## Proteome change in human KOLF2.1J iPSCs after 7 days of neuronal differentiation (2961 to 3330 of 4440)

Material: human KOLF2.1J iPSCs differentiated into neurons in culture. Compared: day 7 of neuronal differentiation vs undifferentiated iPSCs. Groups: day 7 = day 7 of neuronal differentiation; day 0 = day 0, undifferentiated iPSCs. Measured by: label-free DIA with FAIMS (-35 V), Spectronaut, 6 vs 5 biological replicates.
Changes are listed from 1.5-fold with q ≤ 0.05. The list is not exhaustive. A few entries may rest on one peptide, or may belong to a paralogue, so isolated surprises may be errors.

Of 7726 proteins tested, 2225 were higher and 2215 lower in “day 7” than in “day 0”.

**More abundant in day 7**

| gene name | protein | fold change |
| --- | --- | --- |
| KDM4C | Lysine-specific demethylase 4C | 2.2× |
| RAI14 | Ankycorbin | 2.2× |
| ZNF552 | Zinc finger protein 552 | 2.2× |
| UBL3 | Ubiquitin-like protein 3 | 2.2× |
| CSNK1E | Casein kinase I isoform epsilon | 2.2× |
| STAM | Signal transducing adapter molecule 1 | 2.2× |
| RDH13 | Retinol dehydrogenase 13 | 2.2× |
| NR2C2 | Nuclear receptor subfamily 2 group C member 2 | 2.2× |
| PTMS | Parathymosin | 2.2× |
| KDM5A | Lysine-specific demethylase 5A | 2.2× |
| ZNF501 | Zinc finger protein 501 | 2.2× |
| ARB2A | Cotranscriptional regulator ARB2A | 2.2× |
| H1-2 | Histone H1.2 | 2.2× |
| DYNLRB1 | Dynein light chain roadblock-type 1 | 2.2× |
| ZNF740 | Zinc finger protein 740 | 2.2× |
| ACTB | Actin, cytoplasmic 1 | 2.2× |
| NAT14 | Probable N-acetyltransferase 14 | 2.2× |
| ACTR10 | Actin-related protein 10 | 2.2× |
| UBE2L6 | Ubiquitin/ISG15-conjugating enzyme E2 L6 | 2.2× |
| CASP3 | Caspase-3 | 2.2× |
| KLF13 | Krueppel-like factor 13 | 2.2× |
| SAMM50 | Sorting and assembly machinery component 50 homolog | 2.2× |
| MTX2 | Metaxin-2 | 2.2× |
| SETD1B | Histone-lysine N-methyltransferase SETD1B | 2.2× |
| FRMD6 | FERM domain-containing protein 6 | 2.2× |
| RAB5C | Ras-related protein Rab-5C | 2.2× |
| DENND2B | DENN domain-containing protein 2B | 2.2× |
| B3GALT6 | Beta-1,3-galactosyltransferase 6 | 2.2× |
| MVK | Mevalonate kinase | 2.2× |
| ATL2 | Atlastin GTPase 2 | 2.2× |
| USP46 | Ubiquitin carboxyl-terminal hydrolase 46 | 2.2× |
| H2BC12/H2BC11/H2BC17/… | Histone H2B type 1-K | 2.2× |
| H7C0C1 | ATP synthase peripheral stalk subunit OSCP, mitochondrial | 2.2× |
| GYS1 | Glycogen [starch] synthase, muscle | 2.2× |
| FLOT2 | Flotillin-2 | 2.2× |
| RABEP2 | Rab GTPase-binding effector protein 2 | 2.2× |
| SUCLA2 | Succinate--CoA ligase [ADP-forming] subunit beta, mitochondrial | 2.2× |
| SPRY2 | Protein sprouty homolog 2 | 2.2× |
| LRCH4 | Leucine-rich repeat and calponin homology domain-containing protein 4 | 2.2× |
| HNRNPA1 | Heterogeneous nuclear ribonucleoprotein A1 | 2.2× |
| MICALL1 | MICAL-like protein 1 | 2.2× |
| PMEL | Melanocyte protein PMEL | 2.2× |
| MBD1 | Methyl-CpG-binding domain protein 1 | 2.1× |
| ARL6IP6 | ADP-ribosylation factor-like protein 6-interacting protein 6 | 2.1× |
| MMP16 | Matrix metalloproteinase-16 | 2.1× |
| GUSB | Beta-glucuronidase | 2.1× |
| MECR | Enoyl-[acyl-carrier-protein] reductase, mitochondrial | 2.1× |
| SPHK2 | sphingosine kinase | 2.1× |
| VDAC1 | Non-selective voltage-gated ion channel VDAC1 | 2.1× |
| ODF2 | Outer dense fiber protein 2 | 2.1× |
| PANK4 | 4'-phosphopantetheine phosphatase | 2.1× |
| OXSR1 | Serine/threonine-protein kinase OSR1 | 2.1× |
| MT-CO2 | Cytochrome c oxidase subunit 2 | 2.1× |
| OSGEPL1 | tRNA N6-adenosine threonylcarbamoyltransferase, mitochondrial | 2.1× |
| RIMS2 | Regulating synaptic membrane exocytosis 2 | 2.1× |
| MGRN1 | E3 ubiquitin-protein ligase MGRN1 | 2.1× |
| BIN1 | Myc box-dependent-interacting protein 1 | 2.1× |
| SLC12A7 | Solute carrier family 12 member 7 | 2.1× |
| MSI2 | RNA-binding protein Musashi homolog 2 | 2.1× |
| FHIP1B | FHF complex subunit HOOK-interacting protein 1B | 2.1× |
| CHMP6 | Charged multivesicular body protein 6 | 2.1× |
| BORCS5 | BLOC-1-related complex subunit 5 | 2.1× |
| FRK | Tyrosine-protein kinase FRK | 2.1× |
| RABGGTA | Geranylgeranyl transferase type-2 subunit alpha | 2.1× |
| S100A13 | Protein S100-A13 | 2.1× |
| ZNF292 | Zinc finger protein 292 | 2.1× |
| ASL | Argininosuccinate lyase | 2.1× |
| COTL1 | Coactosin-like protein | 2.1× |
| PDHA1 | Pyruvate dehydrogenase E1 component subunit alpha, somatic form, mitochondrial | 2.1× |
| CTBP1 | C-terminal-binding protein 1 | 2.1× |
| HMBOX1 | Homeobox-containing protein 1 | 2.1× |
| RCBTB2 | RCC1 and BTB domain-containing protein 2 | 2.1× |
| NDUFAF4 | NADH dehydrogenase [ubiquinone] 1 alpha subcomplex assembly factor 4 | 2.1× |
| FIGNL1 | Fidgetin-like protein 1 | 2.1× |
| TADA2B | Transcriptional adapter 2-beta | 2.1× |
| ATRN | Attractin | 2.1× |
| SLK | STE20-like serine/threonine-protein kinase | 2.1× |
| CENPC | Centromere protein C | 2.1× |
| VGF | Neurosecretory protein VGF | 2.1× |
| WIPF1 | WAS/WASL-interacting protein family member 1 | 2.1× |
| MARK3 | MAP/microtubule affinity-regulating kinase 3 | 2.1× |
| NDUFS4 | NADH dehydrogenase [ubiquinone] iron-sulfur protein 4, mitochondrial | 2.1× |
| ZNF428 | Zinc finger protein 428 | 2.1× |
| SELENOT | Thioredoxin reductase-like selenoprotein T | 2.1× |
| TACC2 | Transforming acidic coiled-coil containing protein 2 | 2.1× |
| PREP | Prolyl endopeptidase | 2.1× |
| TRA2A | Transformer-2 protein homolog alpha | 2.1× |
| ALG2 | Alpha-1,3/1,6-mannosyltransferase ALG2 | 2.1× |
| STMN3 | Stathmin-3 | 2.1× |
| ROBO1 | Roundabout homolog 1 | 2.1× |
| RTL1 | Retrotransposon-like protein 1 | 2.1× |
| TAOK2 | Serine/threonine-protein kinase TAO2 | 2.1× |
| ARRB2 | Beta-arrestin-2 | 2.1× |
| NRP2 | Neuropilin-2 | 2.1× |
| TMSB4X | Thymosin beta-4 | 2.1× |
| ZNF697 | Zinc finger protein 697 | 2.1× |
| HSPA4L | Heat shock 70 kDa protein 4L | 2.1× |
| PRKAR2A | cAMP-dependent protein kinase type II-alpha regulatory subunit | 2.1× |
| GPD2 | Glycerol-3-phosphate dehydrogenase, mitochondrial | 2.1× |
| TMSB10 | Thymosin beta-10 | 2.1× |
| A0A3B3ITR4 | Krev interaction trapped protein 1 | 2.1× |
| DYNC1I2 | Cytoplasmic dynein 1 intermediate chain 2 | 2.1× |
| CRBN | Protein cereblon | 2.1× |
| MON1A | Vacuolar fusion protein MON1 homolog A | 2.1× |
| HADHA | Trifunctional enzyme subunit alpha, mitochondrial | 2.1× |
| TMBIM6 | Transmembrane BAX inhibitor motif containing 6 | 2.1× |
| XRN1 | 5'-3' exoribonuclease 1 | 2.1× |
| SOD2 | Superoxide dismutase [Mn], mitochondrial | 2.1× |
| NUAK1 | NUAK family SNF1-like kinase 1 | 2.1× |
| AIP | AH receptor-interacting protein | 2.1× |
| RAB10 | Ras-related protein Rab-10 | 2.1× |
| EFR3B | Protein EFR3 homolog B | 2.1× |
| EZH2 | Histone-lysine N-methyltransferase EZH2 | 2.1× |
| RAC1 | Ras-related C3 botulinum toxin substrate 1 | 2.1× |
| PLEKHO1 | Pleckstrin homology domain-containing family O member 1 | 2.1× |
| ATAD1 | Outer mitochondrial transmembrane helix translocase | 2.1× |
| SCAPER | S phase cyclin A-associated protein in the endoplasmic reticulum | 2.1× |
| FARP1 | FERM, ARHGEF and pleckstrin domain-containing protein 1 | 2.1× |
| GNAI3 | Guanine nucleotide-binding protein G(i) subunit alpha-3 | 2.1× |
| PCCA | Propionyl-CoA carboxylase alpha chain, mitochondrial | 2.1× |
| CEP250 | Centrosome-associated protein CEP250 | 2.1× |
| CYP4X1 | Cytochrome P450 4X1 | 2.1× |
| RTL8C | Retrotransposon Gag-like protein 8C | 2.1× |
| ZDBF2 | DBF4-type zinc finger-containing protein 2 | 2.1× |
| VKORC1 | Vitamin K epoxide reductase complex subunit 1 | 2.1× |
| PIP4K2B | Phosphatidylinositol 5-phosphate 4-kinase type-2 beta | 2.1× |
| FBXO42 | F-box only protein 42 | 2.1× |
| MEX3A | RNA-binding protein MEX3A | 2.1× |
| RAB39A | Ras-related protein Rab-39A | 2× |
| RAB11FIP2 | Rab11 family-interacting protein 2 | 2× |
| VLDLR | Very low-density lipoprotein receptor | 2× |
| SCO2 | Protein SCO2 homolog, mitochondrial | 2× |
| SCML2 | Sex comb on midleg-like protein 2 | 2× |
| SRSF7 | Serine/arginine-rich splicing factor 7 | 2× |
| NAPG | Gamma-soluble NSF attachment protein | 2× |
| VPS36 | Vacuolar protein-sorting-associated protein 36 | 2× |
| ATF2 | Cyclic AMP-dependent transcription factor ATF-2 | 2× |
| KIF5B | Kinesin-1 heavy chain | 2× |
| ATP5PO | ATP synthase peripheral stalk subunit OSCP, mitochondrial | 2× |
| MTHFR | Methylenetetrahydrofolate reductase (NADPH) | 2× |
| CAMK2G | Calcium/calmodulin-dependent protein kinase type II subunit gamma | 2× |
| PRKAG1 | 5'-AMP-activated protein kinase subunit gamma-1 | 2× |
| FERRY3 | Ferry endosomal RAB5 effector complex subunit 3 | 2× |
| HGS | Hepatocyte growth factor-regulated tyrosine kinase substrate | 2× |
| TPPP | Tubulin polymerization-promoting protein | 2× |
| BCLAF3 | BCLAF1 and THRAP3 family member 3 | 2× |
| MTDH | Protein LYRIC | 2× |
| PRDX1 | Peroxiredoxin-1 | 2× |
| OPA1 | Dynamin-like GTPase OPA1, mitochondrial | 2× |
| WIPI2 | WD repeat domain phosphoinositide-interacting protein 2 | 2× |
| CCDC50 | Coiled-coil domain-containing protein 50 | 2× |
| DEF8 | Differentially expressed in FDCP 8 homolog | 2× |
| ATP1A2 | Sodium/potassium-transporting ATPase subunit alpha-2 | 2× |
| GBE1 | 1,4-alpha-glucan-branching enzyme | 2× |
| CERS6 | Ceramide synthase 6 | 2× |
| ERLEC1 | Endoplasmic reticulum lectin 1 | 2× |
| ACOX3 | Peroxisomal acyl-coenzyme A oxidase 3 | 2× |
| PLBD2 | Putative phospholipase B-like 2 | 2× |
| RPS6KB1 | Ribosomal protein S6 kinase beta-1 | 2× |
| DTD1 | D-aminoacyl-tRNA deacylase 1 | 2× |
| RBBP5 | Retinoblastoma-binding protein 5 | 2× |
| FBXO11 | F-box only protein 11 | 2× |
| EIF4A2 | Eukaryotic initiation factor 4A-II | 2× |
| CEMIP2 | Cell surface hyaluronidase CEMIP2 | 2× |
| NT5C2 | Cytosolic purine 5'-nucleotidase | 2× |
| MMUT | Methylmalonyl-CoA mutase, mitochondrial | 2× |
| VANGL1 | Vang-like protein 1 | 2× |
| SBK1 | Serine/threonine-protein kinase SBK1 | 2× |
| FUNDC2 | FUN14 domain-containing protein 2 | 2× |
| PCOLCE2 | Procollagen C-endopeptidase enhancer 2 | 2× |
| VPS18 | Vacuolar protein sorting-associated protein 18 homolog | 2× |
| RELA | Transcription factor p65 | 2× |
| RAB14 | Ras-related protein Rab-14 | 2× |
| URGCP | Up-regulator of cell proliferation | 2× |
| RPS15A | Small ribosomal subunit protein uS8 | 2× |
| NADK2 | NAD kinase 2, mitochondrial | 2× |
| APOO | MICOS complex subunit MIC26 | 2× |
| DOT1L | Histone-lysine N-methyltransferase, H3 lysine-79 specific | 2× |
| PGM2L1 | Glucose 1,6-bisphosphate synthase | 2× |
| ZDHHC3 | Palmitoyltransferase ZDHHC3 | 2× |
| PITPNA | Phosphatidylinositol transfer protein alpha isoform | 2× |
| BRPF1 | Peregrin | 2× |
| SYNE2 | Nesprin-2 | 2× |
| EPDR1 | Mammalian ependymin-related protein 1 | 2× |
| TUBB | Tubulin beta chain | 2× |

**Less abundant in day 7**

| gene | protein name | fold change |
| --- | --- | --- |
| MED15 | Mediator of RNA polymerase II transcription subunit 15 | 2.1× |
| ZFYVE21 | Zinc finger FYVE domain-containing protein 21 | 2.1× |
| CALB1 | Calbindin | 2.1× |
| LLPH | Protein LLP homolog | 2.1× |
| NME1-NME2 | Nucleoside diphosphate kinase | 2.1× |
| MTFP1 | Mitochondrial fission process protein 1 | 2.1× |
| ZBTB12 | Zinc finger and BTB domain-containing protein 12 | 2.1× |
| TICAM2 | TIR domain-containing adapter molecule 2 | 2.1× |
| PSMG2 | Proteasome assembly chaperone 2 | 2.1× |
| ABCC4 | ATP-binding cassette sub-family C member 4 | 2.1× |
| UBE2H | Ubiquitin-conjugating enzyme E2 H | 2.1× |
| ERAL1 | GTPase Era, mitochondrial | 2.1× |
| CACNG4 | Voltage-dependent calcium channel gamma-4 subunit | 2× |
| GLRX3 | Glutaredoxin-3 | 2× |
| UTP6 | U3 small nucleolar RNA-associated protein 6 homolog | 2× |
| ATP1A1 | Sodium/potassium-transporting ATPase subunit alpha-1 | 2× |
| CHPF | Chondroitin sulfate synthase 2 | 2× |
| CBX2 | Chromobox protein homolog 2 | 2× |
| DCP2 | m7GpppN-mRNA hydrolase | 2× |
| ATXN2 | Ataxin-2 | 2× |
| RPS4X | Small ribosomal subunit protein eS4, X isoform | 2× |
| ASF1A | Histone chaperone ASF1A | 2× |
| WDR77 | Methylosome protein WDR77 | 2× |
| RPL7 | Large ribosomal subunit protein uL30 | 2× |
| EFL1 | Elongation factor-like GTPase 1 | 2× |
| USP10 | Ubiquitin carboxyl-terminal hydrolase 10 | 2× |
| NDUFAF2 | NADH dehydrogenase [ubiquinone] 1 alpha subcomplex assembly factor 2 | 2× |
| ELAC2 | Zinc phosphodiesterase ELAC protein 2 | 2× |
| GSE1 | Genetic suppressor element 1 | 2× |
| NLGN4X | Neuroligin-4, X-linked | 2× |
| RPS6KC1 | Ribosomal protein S6 kinase delta-1 | 2× |
| DRG1 | Developmentally-regulated GTP-binding protein 1 | 2× |
| TMEM128 | Transmembrane protein 128 | 2× |
| COPS7A | COP9 signalosome complex subunit 7a | 2× |
| NDUFAF1 | Complex I intermediate-associated protein 30, mitochondrial | 2× |
| FAM98A | Protein FAM98A | 2× |
| MEX3C | RNA-binding E3 ubiquitin-protein ligase MEX3C | 2× |
| KAT8 | Histone acetyltransferase KAT8 | 2× |
| CCN2 | CCN family member 2 | 2× |
| RPS3A | Small ribosomal subunit protein eS1 | 2× |
| GID8 | Glucose-induced degradation protein 8 homolog | 2× |
| DNPEP | Aspartyl aminopeptidase | 2× |
| HAUS5 | HAUS augmin-like complex subunit 5 | 2× |
| MAEA | E3 ubiquitin-protein transferase MAEA | 2× |
| ALDOC | Fructose-bisphosphate aldolase C | 2× |
| ROR1 | Inactive tyrosine-protein kinase transmembrane receptor ROR1 | 2× |
| TAB1 | TGF-beta-activated kinase 1 and MAP3K7-binding protein 1 | 2× |
| TBC1D15 | TBC1 domain family member 15 | 2× |
| PTOV1 | Prostate tumor-overexpressed gene 1 protein | 2× |
| BLOC1S6 | Biogenesis of lysosome-related organelles complex 1 subunit 6 | 2× |
| RPAP1 | RNA polymerase II-associated protein 1 | 2× |
| SLC19A2 | Thiamine transporter 1 | 2× |
| RBM7 | RNA-binding protein 7 | 2× |
| BPTF | Bromodomain PHD finger transcription factor | 2× |
| OAT | Ornithine aminotransferase, mitochondrial | 2× |
| YTHDF2 | YTH domain-containing family protein 2 | 2× |
| ISCU | Iron-sulfur cluster assembly enzyme ISCU | 2× |
| MFSD14B | Hippocampus abundant transcript-like protein 1 | 2× |
| ACBD6 | Acyl-CoA-binding domain-containing protein 6 | 2× |
| SURF2 | Surfeit locus protein 2 | 2× |
| GATAD2A | Transcriptional repressor p66-alpha | 2× |
| LIPA | Lysosomal acid lipase/cholesteryl ester hydrolase | 2× |
| STARD7 | StAR-related lipid transfer protein 7, mitochondrial | 2× |
| PHGDH | D-3-phosphoglycerate dehydrogenase | 2× |
| CXorf38 | Uncharacterized protein CXorf38 | 2× |
| PRCC | Proline-rich protein PRCC | 2× |
| RPS3 | Small ribosomal subunit protein uS3 | 2× |
| NOM1 | Nucleolar MIF4G domain-containing protein 1 | 2× |
| MLH1 | DNA mismatch repair protein Mlh1 | 2× |
| PMS2 | Mismatch repair endonuclease PMS2 | 2× |
| RSL1D1 | Ribosomal L1 domain-containing protein 1 | 2× |
| TADA3 | Transcriptional adapter 3 | 2× |
| FANCE | Fanconi anemia group E protein | 2× |
| LRRC28 | Leucine-rich repeat-containing protein 28 | 2× |
| UTP18 | U3 small nucleolar RNA-associated protein 18 homolog | 2× |
| ENOPH1 | Enolase-phosphatase E1 | 2× |
| PSMA5 | Proteasome subunit alpha type-5 | 2× |
| URI1 | Unconventional prefoldin RPB5 interactor 1 | 2× |
| PPP6R1 | Serine/threonine-protein phosphatase 6 regulatory subunit 1 | 2× |
| HEXIM1 | Protein HEXIM1 | 2× |
| ATG14 | Beclin 1-associated autophagy-related key regulator | 2× |
| PISD | Phosphatidylserine decarboxylase proenzyme, mitochondrial | 2× |
| PLD2 | Phospholipase D2 | 2× |
| ATXN10 | Ataxin-10 | 2× |
| CLIC1 | Chloride intracellular channel protein 1 | 2× |
| UNC45B | Protein unc-45 homolog B | 2× |
| POLR1B | DNA-directed RNA polymerase I subunit RPA2 | 2× |
| CNBP | CCHC-type zinc finger nucleic acid binding protein | 2× |
| RANGAP1 | Ran GTPase-activating protein 1 | 2× |
| URB2 | Unhealthy ribosome biogenesis protein 2 homolog | 2× |
| NAA30 | N-alpha-acetyltransferase 30 | 2× |
| ANKRD27 | Ankyrin repeat domain-containing protein 27 | 2× |
| PCDH7 | Protocadherin-7 | 2× |
| TANC1 | Protein TANC1 | 2× |
| TRIM65 | E3 ubiquitin-protein ligase TRIM65 | 2× |
| LARP4B | La-related protein 4B | 2× |
| RAC2 | Ras-related C3 botulinum toxin substrate 2 | 2× |
| WHR1 | Winged helix repair factor 1 | 2× |
| DKK3 | Dickkopf-related protein 3 | 2× |
| EIF4A1 | Eukaryotic initiation factor 4A-I | 2× |
| KIF13B | Kinesin-like protein KIF13B | 2× |
| ANAPC7 | Anaphase-promoting complex subunit 7 | 2× |
| TXLNA | Alpha-taxilin | 2× |
| ECHDC1 | Ethylmalonyl-CoA decarboxylase | 2× |
| EIF3G | Eukaryotic translation initiation factor 3 subunit G | 2× |
| EIF3A | Eukaryotic translation initiation factor 3 subunit A | 2× |
| EIF3D | Eukaryotic translation initiation factor 3 subunit D | 2× |
| MTREX | Exosome RNA helicase MTR4 | 2× |
| PDXK | Pyridoxal kinase | 1.9× |
| RANBP10 | Ran-binding protein 10 | 1.9× |
| RPS9 | Small ribosomal subunit protein uS4 | 1.9× |
| MDC1 | Mediator of DNA damage checkpoint protein 1 | 1.9× |
| PHKA2 | Phosphorylase b kinase regulatory subunit alpha, liver isoform | 1.9× |
| TIMM13 | Mitochondrial import inner membrane translocase subunit Tim13 | 1.9× |
| PTGR2 | Prostaglandin reductase 2 | 1.9× |
| RPL11 | Large ribosomal subunit protein uL5 | 1.9× |
| RBBP7 | Histone-binding protein RBBP7 | 1.9× |
| URB1 | Nucleolar pre-ribosomal-associated protein 1 | 1.9× |
| UPF3B | Regulator of nonsense transcripts 3B | 1.9× |
| BOP1 | Ribosome biogenesis protein BOP1 | 1.9× |
| NTHL1 | Endonuclease III-like protein 1 | 1.9× |
| HDLBP | Vigilin | 1.9× |
| GMPS | GMP synthase [glutamine-hydrolyzing] | 1.9× |
| NME7 | Nucleoside diphosphate kinase homolog 7 | 1.9× |
| MTMR8 | Phosphatidylinositol-3,5-bisphosphate 3-phosphatase MTMR8 | 1.9× |
| NUMB | Protein numb homolog | 1.9× |
| EZR | Ezrin | 1.9× |
| CDC73 | Parafibromin | 1.9× |
| GPC4 | Glypican-4 | 1.9× |
| MFSD8 | Major facilitator superfamily domain containing 8 | 1.9× |
| BRD4 | Bromodomain-containing protein 4 | 1.9× |
| SHANK2 | SH3 and multiple ankyrin repeat domains protein 2 | 1.9× |
| SFMBT1 | Scm-like with four MBT domains protein 1 | 1.9× |
| BRD8 | Bromodomain-containing protein 8 | 1.9× |
| HSPA4 | Heat shock 70 kDa protein 4 | 1.9× |
| WDR43 | WD repeat-containing protein 43 | 1.9× |
| DSN1 | Kinetochore-associated protein DSN1 homolog | 1.9× |
| ACTN1 | Alpha-actinin-1 | 1.9× |
| RRP1 | Ribosomal RNA processing protein 1 homolog A | 1.9× |
| NOP16 | Nucleolar protein 16 | 1.9× |
| BTF3 | Transcription factor BTF3 | 1.9× |
| OSGEP | tRNA N6-adenosine threonylcarbamoyltransferase | 1.9× |
| IPO7 | Importin-7 | 1.9× |
| BSG | Basigin | 1.9× |
| BZW1 | eIF5-mimic protein 2 | 1.9× |
| NAT10 | RNA cytidine acetyltransferase | 1.9× |
| PABPC4 | Polyadenylate-binding protein 4 | 1.9× |
| RPL7L1 | Ribosomal protein uL30-like | 1.9× |
| LARP6 | La-related protein 6 | 1.9× |
| EIF1 | Eukaryotic translation initiation factor 1 | 1.9× |
| FN1 | Fibronectin | 1.9× |
| VPS13D | Intermembrane lipid transfer protein VPS13D | 1.9× |
| ANKHD1 | Ankyrin repeat and KH domain-containing protein 1 | 1.9× |
| GABPA | GA-binding protein alpha chain | 1.9× |
| MED26 | Mediator of RNA polymerase II transcription subunit 26 | 1.9× |
| CHORDC1 | Cysteine and histidine-rich domain-containing protein 1 | 1.9× |
| ATAD2 | ATPase family AAA domain-containing protein 2 | 1.9× |
| EIF1B | Eukaryotic translation initiation factor 1b | 1.9× |
| ELOC | Elongin-C | 1.9× |
| MAGED1 | Melanoma-associated antigen D1 | 1.9× |
| FTSJ1 | tRNA (cytidine(32)/guanosine(34)-2'-O)-methyltransferase | 1.9× |
| ZFHX2 | Zinc finger homeobox protein 2 | 1.9× |
| UBAP2L | Ubiquitin associated protein 2 like | 1.9× |
| LZTS2 | Leucine zipper putative tumor suppressor 2 | 1.9× |
| NOL6 | Nucleolar protein 6 | 1.9× |
| FBXO3 | F-box only protein 3 | 1.9× |
| ARHGAP23 | Rho GTPase-activating protein 23 | 1.9× |
| FXR1 | RNA-binding protein FXR1 | 1.9× |
| TBL3 | Transducin beta-like protein 3 | 1.9× |
| CUTC | Copper homeostasis protein cutC homolog | 1.9× |
| TTC21B | Tetratricopeptide repeat protein 21B | 1.9× |
| HSPA2 | Heat shock-related 70 kDa protein 2 | 1.9× |
| RPS2 | Small ribosomal subunit protein uS5 | 1.9× |
| DDX51 | ATP-dependent RNA helicase DDX51 | 1.9× |
| PPM1B | Protein phosphatase 1B | 1.9× |
| ANKRD17 | Ankyrin repeat domain-containing protein 17 | 1.9× |
| IMP4 | U3 small nucleolar ribonucleoprotein protein IMP4 | 1.9× |
| ADD3 | Gamma-adducin | 1.9× |
| RPS19BP1 | Active regulator of SIRT1 | 1.9× |
| FBXO30 | F-box only protein 30 | 1.9× |
| TM9SF4 | Transmembrane 9 superfamily member 4 | 1.9× |
| AHCY | Adenosylhomocysteinase | 1.9× |
| EIF4E2 | Eukaryotic translation initiation factor 4E type 2 | 1.9× |
| GAPDH | Glyceraldehyde-3-phosphate dehydrogenase | 1.9× |
| QRSL1 | Glutamyl-tRNA(Gln) amidotransferase subunit A, mitochondrial | 1.9× |